# AUR1 Inositol phosphorylceramide synthase catalytic subunit AUR1, Saccharomyces cerevisiae

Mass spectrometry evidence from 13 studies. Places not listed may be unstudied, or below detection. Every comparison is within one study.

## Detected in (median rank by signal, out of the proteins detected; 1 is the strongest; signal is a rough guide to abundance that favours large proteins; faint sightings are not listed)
- cultured cells [rank 2000 of 3900 (6 studies, 810 to 2600)]

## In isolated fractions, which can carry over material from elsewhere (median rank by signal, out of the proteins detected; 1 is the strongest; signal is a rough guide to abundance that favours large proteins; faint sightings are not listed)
- cultured cells, 24,000 g pellet [rank 480 of 3400 (1 study)]
- cultured cells, 12,000 g pellet [rank 600 of 3600 (1 study)]

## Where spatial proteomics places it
- Golgi apparatus [yeast cells]
- golgi apparatus [yeast cells]

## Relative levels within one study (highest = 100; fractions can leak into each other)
- fractions of cultured cells: 24,000 g pellet 100, 12,000 g pellet 82, 78,000 g pellet 33, 6,000 g pellet 31, down to cytosol 2

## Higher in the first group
- 30 min recovery vs YPE growth, wild type — Saccharomyces cerevisiae cells — 2.4-fold (n=3)
- 2 h recovery vs YPE growth, wild type — Saccharomyces cerevisiae cells — 4.5-fold (n=3)

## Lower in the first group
- tunicamycin (4 h) vs untreated — wild-type Saccharomyces cerevisiae cells grown in SCD medium — 1.7-fold (n=4)
- tunicamycin (4 h) vs untreated, in rpn4 deletion cells — wild-type Saccharomyces cerevisiae cells grown in SCD medium — 1.6-fold (n=4)
- 2 h glycerol at 37°C vs glucose, wild type — Saccharomyces cerevisiae BY4741 cells — 1.5-fold (n=4)
- desiccated and rehydrated soluble fraction vs total lysate — clarified lysate of Saccharomyces cerevisiae BY4742 cells from log-phase culture — 3.2-fold (n=3)

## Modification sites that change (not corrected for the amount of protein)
- S395 phosphorylation (P36107): rim15 deletion vs wild type, both treated with rapamycin for 1 h — Saccharomyces cerevisiae cells grown in synthetic dextrose complete medium — 4.7-fold lower (n=3)